## MXAN_2812 Uncharacterized protein in Myxococcus xanthus [Q1D8J4]

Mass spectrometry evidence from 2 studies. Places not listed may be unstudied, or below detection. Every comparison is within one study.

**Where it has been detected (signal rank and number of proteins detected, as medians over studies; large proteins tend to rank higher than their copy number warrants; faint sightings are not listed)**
cultured cells; no. 830 of 4500 (2 studies, 690 to 980)

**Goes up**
exponentially growing suspension cultures of Myxococcus xanthus DK1622 in CTT medium; ddiA deletion vs wild type: 3.6-fold (n=4)
exponentially growing suspension cultures of Myxococcus xanthus DK1622 in CTT medium; ddiA deletion vs wild type, both treated with mitomycin C for 5 h: 2.2-fold (n=4)

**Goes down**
exponentially growing suspension cultures of Myxococcus xanthus DK1622 in CTT medium; mitomycin C (5 h) vs untreated: 1.6-fold (n=4)